Eef1akmt4 – EEF1A lysine methyltransferase 4, Mus musculus [P0DPE0]

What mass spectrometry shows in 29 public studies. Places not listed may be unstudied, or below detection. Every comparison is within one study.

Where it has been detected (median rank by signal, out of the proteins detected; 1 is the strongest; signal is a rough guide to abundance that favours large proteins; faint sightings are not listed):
- spinal cord stem cell cultures [no. 2600 of 7700 (1 study)]
- fetal liver HSPCs [no. 1900 of 3300 (1 study)]
- BMA3.1A7 cells [no. 2600 of 5500 (1 study)]
- IMG microglial cells [no. 3200 of 7700 (2 studies, 2800 to 3600)]
- neural progenitor cells [no. 3300 of 6300 (1 study)]
- C2C12 myotubes [no. 2500 of 3600 (1 study)]
- immortalized bone marrow-derived macrophages [no. 3200 of 5700 (2 studies, 3100 to 3300)]
- embryonic stem cells [no. 3800 of 7300 (2 studies, 3600 to 4000)]
- BV-2 cells [no. 3800 of 7100 (2 studies, 3400 to 4200)]
- RAW264.7 cells [no. 3600 of 6200 (1 study)]
- immortalized macrophages [no. 3400 of 4900 (1 study)]
- kidney [no. 4000 of 6800 (1 study)]
- J774A.1 cells [no. 3800 of 5900 (1 study)]
- embryonic fibroblasts [no. 4300 of 7300 (6 studies, 1600 to 5700)]
- muscle stem cells [no. 4400 of 6900 (1 study)]
- ML-1 cells [no. 4600 of 7000 (1 study)]
- Th2 cells [no. 4700 of 7100 (1 study)]
- B16-F10 cells [no. 5000 of 7400 (1 study)]
- pancreas [no. 5400 of 7900 (1 study)]

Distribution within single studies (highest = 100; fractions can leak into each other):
- BV-2 cells 100, cultured microglia 23, microglia 7

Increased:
- CD3/CD28 activation for 24 h vs non-stimulated, empty vector [primary CD4+ T cells from mice transduced with an empty vector]: 3.2-fold (n=4)
- CD3/CD28 activation for 48 h vs non-stimulated, empty vector [primary CD4+ T cells from mice transduced with an empty vector]: 3.2-fold (n=4)
- CD3/CD28 stimulation for 48 h vs not stimulated, Foxk1 knockout [CD8+ T cells from wild-type mice]: 6.7-fold (n=4)
- liver-specific Lonp1 knockout vs wild type [liver of mice]: 3.3-fold (n=3)

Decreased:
- zygotene vs leptotene spermatocytes [sorted male germ cells from mouse testis]: quantified only in Leptotene (n=3)